**Vps51 – Vacuolar protein sorting-associated protein 51 homolog in Rattus norvegicus**

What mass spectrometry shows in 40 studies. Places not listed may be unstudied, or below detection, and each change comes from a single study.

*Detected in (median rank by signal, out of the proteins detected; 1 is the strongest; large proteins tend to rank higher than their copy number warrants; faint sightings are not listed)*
• frontal cortex	no. 1200 of 5800 (2 studies, 700 to 1800)
• INS-1E cells	no. 1700 of 10000 (1 study)
• neurointermediate lobe of pituitary	no. 1600 of 7400 (2 studies, 1200 to 2100)
• brain	no. 1600 of 5700 (2 studies, 1500 to 1800)
• spermatocytes	no. 1500 of 4300 (1 study)
• medial amygdala	no. 1600 of 4500 (1 study)
• cultured neuronal cells	no. 1900 of 6300 (1 study)
• hippocampus	no. 1800 of 4800 (7 studies, 650 to 2900)
• spinal cord	no. 2100 of 6700 (2 studies, 1000 to 3200)
• nucleus accumbens	no. 2000 of 5900 (2 studies, 1500 to 2500)
• medial prefrontal cortex	no. 1800 of 4500 (1 study)
• PC12 cells	no. 1700 of 3900 (1 study)
• spermatids	no. 1800 of 4200 (1 study)
• prostate	no. 1700 of 3900 (1 study)
• Sertoli cells	no. 1900 of 4400 (1 study)
• neocortex	no. 1700 of 3300 (1 study)
• cerebral cortex	no. 1900 of 3900 (1 study)
• cerebellum molecular layer	no. 2200 of 5100 (1 study)
• heart left ventricle	no. 1900 of 3900 (1 study)
• cortical neurons	no. 2100 of 4700 (1 study)
• heart primordium	no. 2700 of 7200 (1 study)
• kidney	no. 2900 of 7300 (3 studies, 2900 to 3700)
• cerebellar white matter	no. 2400 of 4900 (1 study)
• liver	no. 2600 of 5300 (2 studies, 1700 to 3400)
• NR8383 cells	no. 2700 of 6000 (1 study)
• primitive heart tube	no. 3200 of 7100 (1 study)
• testis	no. 3000 of 5600 (1 study)
• lung	no. 3700 of 7600 (2 studies, 3100 to 4300)
• submandibular gland	no. 2900 of 4700 (1 study)
• kidney tubules	no. 3300 of 5900 (1 study)
• trigeminal ganglion	no. 3200 of 4800 (1 study)
• glomerulus	no. 3600 of 6200 (1 study)
• right atrium	no. 3600 of 5700 (1 study)
• left atrium	no. 3500 of 5600 (1 study)
• heart	no. 3900 of 6500 (2 studies, 3700 to 4000)
• INS-1 cells	no. 3500 of 5000 (1 study)
• right ventricle	no. 3700 of 5300 (1 study)
• bone marrow mesenchymal stromal cells	no. 4800 of 7300 (1 study)

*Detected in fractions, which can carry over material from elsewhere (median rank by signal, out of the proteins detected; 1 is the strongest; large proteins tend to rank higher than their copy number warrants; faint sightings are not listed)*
• frontal cortex, synaptosomes	no. 750 of 6700 (1 study)
• INS-1E cells, cytoplasm	no. 1000 of 6800 (1 study)
• brain, synaptic vesicles	no. 920 of 3200 (1 study)
• INS-1E cells, membranes	no. 2700 of 9300 (1 study)

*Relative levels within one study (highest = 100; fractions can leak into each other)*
• fractions of INS-1E cells: cytoplasm 100, whole 42, membranes 20, nucleus 9

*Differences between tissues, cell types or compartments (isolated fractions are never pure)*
• cytoplasm vs total lysate [Rattus norvegicus INS-1E cells]: 1.8-fold higher (n=3)
• membrane fraction vs total lysate [Rattus norvegicus INS-1E cells]: 2.5-fold lower (n=3)
• nucleus vs total lysate [Rattus norvegicus INS-1E cells]: 5-fold lower (n=3)